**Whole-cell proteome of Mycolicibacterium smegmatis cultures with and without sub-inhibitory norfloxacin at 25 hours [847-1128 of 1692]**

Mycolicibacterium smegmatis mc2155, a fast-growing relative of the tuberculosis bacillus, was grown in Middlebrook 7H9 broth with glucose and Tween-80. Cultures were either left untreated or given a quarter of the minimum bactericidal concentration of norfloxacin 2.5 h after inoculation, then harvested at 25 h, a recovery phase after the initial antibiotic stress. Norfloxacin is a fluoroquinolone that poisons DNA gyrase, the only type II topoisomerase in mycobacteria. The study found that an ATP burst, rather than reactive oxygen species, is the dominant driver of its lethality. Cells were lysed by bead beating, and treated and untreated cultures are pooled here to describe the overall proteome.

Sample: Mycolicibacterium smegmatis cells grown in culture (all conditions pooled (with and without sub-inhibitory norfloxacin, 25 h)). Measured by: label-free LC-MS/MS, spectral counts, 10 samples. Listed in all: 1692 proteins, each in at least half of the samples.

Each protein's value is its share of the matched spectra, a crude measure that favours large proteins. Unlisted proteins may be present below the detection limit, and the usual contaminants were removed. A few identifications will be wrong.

glutamate dehydrogenase (MSMEG_5442): 300 ppm; acyl-CoA synthase (MSMEG_0599): 300 ppm; DUF3039 domain-containing protein (MSMEG_2754): 300 ppm; putative cystathionine gamma-synthase (MSMEG_2394): 300 ppm; MmpS3 protein (MSMEG_1932): 300 ppm; DUF5642 domain-containing protein (MSMEG_5452): 300 ppm, found in 9 of 10; periplasmic sensor signal transduction histidine kinase (MSMEG_1637): 300 ppm; ABC transporter ATP-binding protein (MSMEG_6802): 300 ppm, found in 9 of 10; Alpha-1,4-glucan:maltose-1-phosphate maltosyltransferase (glgE): 300 ppm; oligopeptide transport ATP-binding protein OppD (MSMEG_0640): 300 ppm; antibiotic biosynthesis monooxygenase domain protein (MSMEG_6086): 300 ppm, found in 9 of 10.
ABC transporter, ATP-binding protein (MSMEG_1642): 300 ppm; cyclase/dehydrase (MSMEG_5736): 300 ppm; valyl-tRNA synthetase (valS): 300 ppm, found in 9 of 10; hydroxypyruvate isomerase, putative (MSMEG_5478): 300 ppm, found in 9 of 10; Ribosome-binding factor A (rbfA): 300 ppm; 1-pyrroline-5-carboxylate dehydrogenase (pruA): 300 ppm, found in 8 of 10; Probable cell division protein WhiA (whiA): 290 ppm; Glucose-1-phosphate adenylyltransferase (glgC): 290 ppm; Small ribosomal subunit protein bS20 (rpsT): 290 ppm; 3-mercaptopyruvate sulfurtransferase (MSMEG_3238): 290 ppm; 3-ketoacyl-CoA thiolase (MSMEG_0373): 290 ppm.
threonine dehydratase (ilvA): 290 ppm; putative transcriptional regulatory protein (MSMEG_6913): 290 ppm; Histidine kinase/HSP90-like ATPase domain-containing protein (MSMEG_6129): 290 ppm; deoxyribose-phosphate aldolase (deoC): 290 ppm, found in 9 of 10; short chain dehydrogenase (MSMEG_0863): 290 ppm; asparate kinase, monofunctional class (MSMEG_6257): 290 ppm; 3-oxosteroid 1-dehydrogenase (ksdD): 290 ppm; acyl-CoA dehydrogenase fadE12 (MSMEG_5494): 290 ppm; glyoxalase family protein (MSMEG_0884): 290 ppm; Uncharacterized protein (MSMEG_3752): 290 ppm, found in 9 of 10; TrkA protein (MSMEG_2771): 290 ppm, found in 9 of 10.
Large ribosomal subunit protein bL19 (rplS): 290 ppm; PLP-dependent aminotransferases (MSMEG_5725): 290 ppm, found in 8 of 10; PPE family protein (MSMEG_5989): 290 ppm, found in 9 of 10; Intersectin-EH binding protein Ibp1 (MSMEG_1042): 290 ppm; ZbpA protein (MSMEG_2201): 290 ppm; serine 3-dehydrogenase (MSMEG_0930): 290 ppm; arsenate reductase (arsC): 290 ppm; Cytokinin riboside 5'-monophosphate phosphoribohydrolase (MSMEG_5087): 290 ppm; band 7 protein (MSMEG_3155): 280 ppm; rhodanese domain protein/cystathionine beta-lyase (MSMEG_4589): 280 ppm, found in 8 of 10; Cutinase (MSMEG_1528): 280 ppm.
3-hydroxyisobutyrate dehydrogenase family protein (MSMEG_5884): 280 ppm; 1D-myo-inositol 2-acetamido-2-deoxy-alpha-D-glucopyranoside deacetylase (mshB): 280 ppm, found in 7 of 10; DUF7455 domain-containing protein (MSMEG_2756): 280 ppm; glycerol kinase (glpK): 280 ppm, found in 8 of 10; Uncharacterized protein (MSMEG_0394): 280 ppm; FAD binding domain protein (MSMEG_6283): 280 ppm; Intracellular chorismate mutase (MSMEG_5536): 280 ppm; glyoxylate reductase (MSMEG_2529): 280 ppm, found in 9 of 10; TrkB protein (MSMEG_2769): 280 ppm; Uncharacterized protein (MSMEG_2820): 280 ppm; probable serine/threonine-protein kinase PknH, putative (MSMEG_4595): 280 ppm, found in 9 of 10.
urease accessory protein UreG (ureG): 280 ppm; monooxygenase (MSMEG_5732): 280 ppm; putative acyl-CoA dehydrogenase (MSMEG_4826): 280 ppm; phosphoribosylformylglycinamidine synthase I (purQ): 280 ppm; histidine ammonia-lyase (hutH): 280 ppm, found in 9 of 10; Esterase (MSMEG_3829): 280 ppm; acyl-CoA synthase (MSMEG_5114): 280 ppm; ppe family protein (MSMEG_0064): 280 ppm, found in 9 of 10; fructose-bisphosphate aldolase, class II (fbaA): 280 ppm; short chain dehydrogenase (MSMEG_5885): 280 ppm; L-threonine aldolase, low-specificity (ltaE): 270 ppm.
putative acyl-CoA dehydrogenase (MSMEG_1387): 270 ppm, found in 7 of 10; FAD dependent oxidoreductase (MSMEG_0670): 270 ppm; L-cysteine:1D-myo-inositol 2-amino-2-deoxy-alpha-D-glucopyranoside ligase (mshC): 270 ppm, found in 8 of 10; binding protein (MSMEG_5664): 270 ppm; 4-hydroxy-tetrahydrodipicolinate reductase (dapB): 270 ppm; nicotinate-nucleotide--dimethylbenzimidazole phosphoribosyltransferase (MSMEG_4275): 270 ppm, found in 9 of 10; periplasmic binding protein (MSMEG_4560): 270 ppm, found in 9 of 10; polyphosphate kinase 2 superfamily protein (MSMEG_0915): 270 ppm; DUF7159 domain-containing protein (MSMEG_1188): 270 ppm; dehydrogenase/reductase SDR family protein member 10 (MSMEG_4382): 270 ppm; base excision DNA repair protein, HhH-GPD family protein (MSMEG_5156): 270 ppm, found in 9 of 10.
trans-aconitate 2-methyltransferase (MSMEG_0629): 270 ppm, found in 8 of 10; PhoH family protein (MSMEG_4497): 270 ppm; cupin domain protein (MSMEG_5707): 270 ppm; D-oliose 4-ketoreductase (MSMEG_4652): 270 ppm, found in 7 of 10; Luciferase-like domain-containing protein (MSMEG_2249): 270 ppm; ABC transporter periplasmic-binding protein YtfQ (MSMEG_1712): 270 ppm; DNA polymerase I (MSMEG_3839): 270 ppm; Serine/threonine-protein kinase PknB (pknB): 270 ppm; succinate dehydrogenase (MSMEG_3657): 260 ppm, found in 9 of 10; UvrD/Rep helicase (MSMEG_1255): 260 ppm; transcriptional regulatory protein, AsnC family protein (MSMEG_2397): 260 ppm, found in 9 of 10.
enoyl-CoA hydratase PaaB (MSMEG_5185): 260 ppm, found in 9 of 10; Lipoprotein (MSMEG_5017): 260 ppm; dihydrodipicolinate reductase, N-terminus domain protein (dapB): 260 ppm, found in 9 of 10; Uncharacterized protein (MSMEG_5704): 260 ppm, found in 9 of 10; Pre-mycofactocin synthase (mftD): 260 ppm, found in 9 of 10; Tat (twin-arginine translocation) pathway signal sequence domain protein (MSMEG_2623): 260 ppm; carveol dehydrogenase (MSMEG_1410): 260 ppm, found in 9 of 10; Sensory transduction protein RegX3 (regX3): 260 ppm; tryptophan synthase, beta subunit (trpB): 260 ppm, found in 8 of 10; Methionyl-tRNA formyltransferase (fmt): 260 ppm, found in 9 of 10; LUD domain-containing protein (MSMEG_0593): 260 ppm, found in 7 of 10.
Phosphoribosyl-ATP pyrophosphatase (hisE): 260 ppm; Protein pafC (MSMEG_3888): 250 ppm, found in 9 of 10; signal peptidase I (lepB): 250 ppm; Acid stress chaperone HdeA (MSMEG_1076): 250 ppm; 3-hydroxybutyryl-CoA dehydrogenase (MSMEG_6791): 250 ppm; O-acetylhomoserine/O-acetylserine sulfhydrylase (MSMEG_0238): 250 ppm, found in 9 of 10; dihydrodipicolinate reductase (MSMEG_0894): 250 ppm, found in 8 of 10; acyl dehydratase (MSMEG_6560): 250 ppm; sulfate/thiosulfate import ATP-binding protein CysA 2 (MSMEG_6521): 250 ppm, found in 8 of 10; DUF1214 domain-containing protein (MSMEG_5932): 250 ppm, found in 8 of 10; Phosphoenolpyruvate transferase (fbiA): 250 ppm.
riboflavin synthase, alpha subunit (ribE): 250 ppm, found in 9 of 10; translation initiation factor IF-2 protein (MSMEG_0069): 250 ppm, found in 9 of 10; Homoserine kinase (thrB): 250 ppm; acetyltransferase (MSMEG_0356): 250 ppm, found in 9 of 10; Small ribosomal subunit protein uS11 (rpsK): 250 ppm, found in 8 of 10; Putative S-adenosyl-L-methionine-dependent methyltransferase MSMEG_0095/MSMEI_0092 (MSMEG_0095): 250 ppm, found in 8 of 10; transcriptional regulatory protein (MSMEG_4242): 250 ppm, found in 8 of 10; Phage shock protein A (IM30) (MSMEG_3804): 250 ppm; serine esterase, cutinase family protein (MSMEG_0194): 250 ppm, found in 9 of 10; Pyridoxal phosphate homeostasis protein (MSMEG_4220): 250 ppm; Luciferase-like domain-containing protein (MSMEG_0741): 250 ppm, found in 9 of 10.
Aspartate--tRNA(Asp/Asn) ligase (aspS): 250 ppm; dihydroxyacetone kinase, DhaK subunit (dhaK): 250 ppm, found in 9 of 10; DUF1542 domain-containing protein (MSMEG_4681): 250 ppm, found in 8 of 10; cytidine deaminase (cdd): 250 ppm, found in 9 of 10; diol dehydrase gamma subunit (MSMEG_6320): 250 ppm, found in 9 of 10; Inositol 2-dehydrogenase (iolG): 250 ppm, found in 8 of 10; domain of unknown function (306) family protein (MSMEG_2661): 250 ppm; NAD(P)H:quinone oxidoreductase, type IV (wrbA): 250 ppm, found in 8 of 10; MutT/nudix family protein (MSMEG_3745): 240 ppm, found in 9 of 10; sulfate ABC transporter, ATP-binding protein (cysA): 240 ppm; IolD protein (MSMEG_4664): 240 ppm, found in 9 of 10.
phosphoribosylaminoimidazole carboxylase, catalytic subunit (purE): 240 ppm, found in 8 of 10; enhanced intracellular survival protein (MSMEG_3513): 240 ppm, found in 9 of 10; Clp protease (clpP): 240 ppm; putative conserved lipoprotein lpph (lppH): 240 ppm, found in 8 of 10; phosphodiesterase (MSMEG_3492): 240 ppm, found in 8 of 10; 4-aminobutyrate transaminase (gabT): 240 ppm; 2-hydroxy-6-oxo-6-phenylhexa-2,4-dienoate hydrolase (MSMEG_2900): 240 ppm, found in 7 of 10; HAD-superfamily protein hydrolase, subfamily protein IIA (MSMEG_2451): 240 ppm; major membrane protein I (MSMEG_4537): 240 ppm, found in 7 of 10; acyl-CoA dehydrogenase (MSMEG_4715): 240 ppm; Erythritol/L-threitol dehydrogenase (eltD): 240 ppm, found in 8 of 10.
Alanine dehydrogenase (ald): 240 ppm, found in 8 of 10; ion channel membrane protein (MSMEG_1945): 240 ppm; molybdenum cofactor synthesis domain protein (MSMEG_5702): 240 ppm; acetyl-CoA acetyltransferase (MSMEG_3608): 240 ppm, found in 8 of 10; bacterial extracellular solute-binding protein, family protein 5 (MSMEG_2963): 240 ppm, found in 9 of 10; DUF2237 domain-containing protein (MSMEG_2446): 240 ppm; superfamily protein I DNA or RNA helicase (MSMEG_2174): 240 ppm; peroxisomal hydratase-dehydrogenase-epimerase (MSMEG_0096): 240 ppm; putative acyl-CoA dehydrogenase (MSMEG_2205): 240 ppm, found in 8 of 10; carbohydrate kinase family protein (MSMEG_1573): 230 ppm, found in 7 of 10; Uncharacterized protein (MSMEG_2376): 230 ppm.
MSMEG_4232: 230 ppm, found in 9 of 10; sigma factor SigB (MSMEG_2752): 230 ppm; SsuA/THI5-like domain-containing protein (MSMEG_2634): 230 ppm; succinate dehydrogenase flavoprotein subunit (MSMEG_0418): 230 ppm; Ribosome maturation factor RimM (rimM): 230 ppm, found in 9 of 10; probable sugar ABC transporter, substrate-binding protein, putative (MSMEG_0505): 230 ppm; 2-hydroxy-3-oxopropionate reductase (MSMEG_5477): 230 ppm; putative periplasmic binding protein (MSMEG_2982): 230 ppm, found in 8 of 10; lysyl-tRNA synthetase (lysS): 230 ppm; diaminopimelate decarboxylase (MSMEG_6197): 230 ppm, found in 7 of 10; amidohydrolase 3 (MSMEG_2431): 230 ppm, found in 8 of 10.
transcriptional regulator, PadR family protein (MSMEG_6227): 230 ppm; ABC transporter, ATP-binding protein GluA (MSMEG_6911): 230 ppm; serine/threonine-protein kinase PknD (MSMEG_1200): 230 ppm, found in 8 of 10; Uncharacterized protein (MSMEG_4884): 230 ppm, found in 9 of 10; Virginiamycin B lyase (vgb): 230 ppm, found in 9 of 10; Hydrolase, carbon-nitrogen family protein (MSMEG_0443): 230 ppm, found in 7 of 10; metallo-beta-lactamase family protein (MSMEG_1334): 230 ppm, found in 9 of 10; dimethyladenosine transferase (ksgA): 230 ppm, found in 9 of 10; Low molecular weight antigen MTB12 (MSMEG_3903): 220 ppm; Uncharacterized protein (MSMEG_5726): 220 ppm, found in 7 of 10; Argininosuccinate synthase (argG): 220 ppm, found in 8 of 10.
glyoxalase/bleomycin resistance protein/dioxygenase superfamily protein (MSMEG_2942): 220 ppm, found in 8 of 10; Uncharacterized protein (MSMEG_2115): 220 ppm, found in 9 of 10; translation initiation inhibitor (MSMEG_6191): 220 ppm, found in 7 of 10; Biphenyl-2,3-diol 1,2-dioxygenase (MSMEG_6036): 220 ppm, found in 6 of 10; NADH-fmn oxidoreductase (MSMEG_0415): 220 ppm; protocatechuate 3,4-dioxygenase, alpha subunit (pcaG): 220 ppm; 2-succinyl-5-enolpyruvyl-6-hydroxy-3-cyclohexene-1-carboxylate synthase (menD): 220 ppm, found in 9 of 10; ATP-dependent rna helicase, dead/deah box family protein (MSMEG_5042): 220 ppm, found in 9 of 10; CinA-like protein (cinA): 220 ppm, found in 9 of 10; glutathione S-transferase (MSMEG_5695): 220 ppm, found in 9 of 10; stress responsive A/B Barrel Domain superfamily protein (MSMEG_2010): 220 ppm, found in 9 of 10.
precorrin-8X methylmutase (MSMEG_3872): 220 ppm, found in 9 of 10; NYN domain-containing protein (MSMEG_0251): 220 ppm; putative membrane protein (MSMEG_3144): 220 ppm, found in 8 of 10; putative oxidoreductase (MSMEG_2516): 220 ppm, found in 7 of 10; tRNA adenosine deaminase (MSMEG_6328): 220 ppm, found in 9 of 10; 3-oxoacyl-[acyl-carrier-protein] reductase (MSMEG_0269): 220 ppm, found in 9 of 10; Small ribosomal subunit protein bS18B (rpsR2): 220 ppm; phosphotyrosine protein phosphatase ptpb (MSMEG_0100): 220 ppm; ABC1 family protein (MSMEG_1954): 220 ppm; 3'(2'),5-bisphosphonucleoside 3'(2')-phosphohydrolase (MSMEG_4977): 220 ppm; ATP:cob(I)alamin adenosyltransferase (MSMEG_4934): 220 ppm, found in 9 of 10.
UPF0434 protein MSMEG_3764 (MSMEG_3764): 220 ppm; spermidine/putrescine ABC transporter ATP-binding subunit (MSMEG_3281): 220 ppm; putative lipoprotein (MSMEG_0472): 220 ppm; Uncharacterized protein (MSMEG_5355): 220 ppm, found in 7 of 10; immunogenic protein MPT63 (MSMEG_5617): 220 ppm; 5,10-methylenetetrahydrofolate reductase (MSMEG_6596): 210 ppm, found in 9 of 10; glycine/D-amino acid oxidase (MSMEG_6471): 210 ppm, found in 8 of 10; Purine nucleoside phosphorylase (MSMEG_4221): 210 ppm; replicative DNA helicase (MSMEG_6892): 210 ppm, found in 9 of 10; putative oxidoreductase (MSMEG_1291): 210 ppm, found in 9 of 10; p40 protein (MSMEG_0261): 210 ppm, found in 8 of 10.
oxidoreductase (MSMEG_6747): 210 ppm, found in 9 of 10; acyl-CoA synthase (MSMEG_5291): 210 ppm, found in 7 of 10; D-alanine--D-alanine ligase (ddl): 210 ppm, found in 9 of 10; Large ribosomal subunit protein bL17 (rplQ): 210 ppm; peptidase M22, glycoprotease (MSMEG_1578): 210 ppm, found in 9 of 10; short chain dehydrogenase (MSMEG_2598): 210 ppm, found in 9 of 10; Prephenate dehydratase (pheA): 210 ppm; bifunctional short chain isoprenyl diphosphate synthase (MSMEG_1133): 210 ppm, found in 9 of 10; soluble secreted antigen MPT53 (MSMEG_3543): 210 ppm; tryptophan synthase (MSMEG_3309): 210 ppm, found in 8 of 10; Uncharacterized protein (MSMEG_0070): 210 ppm, found in 9 of 10.
HpcH/HpaI aldolase/citrate lyase family protein (MSMEG_4713): 210 ppm, found in 9 of 10; KsdD-like steroid dehydrogenase MSMEG_5835 (MSMEG_5835): 210 ppm; ABC Fe3+-siderophores transporter, periplasmic binding protein (MSMEG_4561): 210 ppm, found in 8 of 10; CopY family transcriptional regulator (MSMEG_0230): 210 ppm, found in 9 of 10; Polyketide cyclase / dehydrase and lipid transport (MSMEG_5401): 210 ppm; transcriptional regulator, TetR family protein (MSMEG_0532): 210 ppm, found in 9 of 10; Uncharacterized protein (MSMEG_5873): 210 ppm, found in 9 of 10; short chain alcohol dehydrogenase (MSMEG_5053): 210 ppm, found in 9 of 10; Metallo-beta-lactamase domain-containing protein (MSMEG_5509): 210 ppm, found in 9 of 10; dCTP deaminase, dUMP-forming (dcd): 210 ppm; Hydrolase (MSMEG_0867): 210 ppm, found in 7 of 10.
beta-ketothiolase (MSMEG_2207): 210 ppm, found in 5 of 10; oxidoreductase (MSMEG_0686): 210 ppm; Methyltransferase, UbiE/COQ5 family protein (MSMEG_1049): 210 ppm, found in 9 of 10; nicotinate-nucleotide pyrophosphorylase (nadC): 210 ppm, found in 9 of 10; putative oxidoreductase YdbC (MSMEG_6730): 210 ppm, found in 7 of 10; Alpha-keto-acid decarboxylase (kdc): 200 ppm, found in 8 of 10; 1,4-alpha-glucan branching enzyme GlgB (glgB): 200 ppm, found in 6 of 10; ribosomal RNA small subunit methyltransferase B (sun): 200 ppm, found in 8 of 10; UPF0336 protein MSMEG_1342 (MSMEG_1342): 200 ppm; ATP-dependent protease La (LON) domain subfamily protein (MSMEG_0839): 200 ppm; universal stress protein family protein (MSMEG_5733): 200 ppm, found in 9 of 10.
Chorismate synthase (MSMEG_0887): 200 ppm, found in 9 of 10; inositol monophosphatase (MSMEG_2083): 200 ppm; conserved domain protein (MSMEG_0399): 200 ppm; metal-dependent phosphohydrolase, HD subdomain (MSMEG_3357): 200 ppm; adenosylmethionine-8-amino-7-oxononanoate transaminase (bioA): 200 ppm, found in 9 of 10; Secreted protein (MSMEG_6040): 200 ppm, found in 9 of 10; Activator of Hsp90 ATPase homologue 1/2-like C-terminal domain-containing protein (MSMEG_4176): 200 ppm, found in 9 of 10; molybdenum cofactor biosynthesis protein C (moaC): 200 ppm, found in 9 of 10; N-carbamoyl-L-amino acid amidohydrolase (MSMEG_0819): 200 ppm, found in 8 of 10; protein-export membrane protein SecD (secD): 200 ppm, found in 9 of 10; Uncharacterized protein (MSMEG_6305): 200 ppm, found in 8 of 10.
Soj family protein (MSMEG_6939): 200 ppm; SMP-30/Gluconolactonase/LRE-like region domain-containing protein (MSMEG_5629): 200 ppm, found in 9 of 10; KANL3/Tex30 alpha/beta hydrolase-like domain-containing protein (MSMEG_0824): 200 ppm; Zinc-ribbon domain-containing protein (MSMEG_3019): 200 ppm, found in 8 of 10; hydride transferase 1 (MSMEG_3609): 200 ppm; Secreted protein (MSMEG_5557): 200 ppm, found in 9 of 10; GntR-family protein transcriptional regulator (MSMEG_4121): 200 ppm, found in 6 of 10; Mpr protein (MSMEG_1236): 200 ppm; antibiotic biosynthesis monooxygenase domain protein (MSMEG_2688): 200 ppm; alkyl hydroperoxide reductase/ Thiol specific antioxidant/ Mal allergen (MSMEG_4320): 200 ppm; Probable S-adenosylmethionine-dependent methyltransferase MSMEG_2350/MSMEI_2290 (MSMEG_2350): 200 ppm.
putative HpcE protein (MSMEG_2007): 200 ppm; PTS system, Fru family protein, IIABC components (MSMEG_0085): 200 ppm, found in 7 of 10; Uncharacterized protein (MSMEG_3678): 200 ppm; universal stress protein family protein (MSMEG_5245): 200 ppm, found in 7 of 10; ubiquinol-cytochrome c reductase cytochrome c subunit (MSMEG_4261): 190 ppm; carbohydrate kinase, PfkB, putative (MSMEG_4647): 190 ppm; aldehyde dehydrogenase (NAD) family protein (MSMEG_5859): 190 ppm, found in 9 of 10; UDP-N-acetylmuramoyl-tripeptide--D-alanyl-D- alanine ligase (MSMEG_4231): 190 ppm; acetyl-CoA acetyltransferase (MSMEG_5923): 190 ppm, found in 9 of 10; Luciferase-like domain-containing protein (MSMEG_1475): 190 ppm; cell division control protein Cdc48 (MSMEG_0858): 190 ppm, found in 7 of 10.
hydrogenase accessory protein HypB (hypB): 190 ppm, found in 9 of 10; acetyl-CoA acetyltransferase (MSMEG_5521): 190 ppm, found in 8 of 10; Putative pre-16S rRNA nuclease (MSMEG_3026): 190 ppm, found in 7 of 10; Deazaflavin-dependent nitroreductase family protein (MSMEG_3356): 190 ppm, found in 8 of 10; D-beta-hydroxybutyrate dehydrogenase (MSMEG_4358): 190 ppm, found in 7 of 10; 2-dehydro-3-deoxy-6-phosphogalactonate aldolase (MSMEG_6176): 190 ppm; Cell envelope protein (MSMEG_4187): 190 ppm, found in 9 of 10.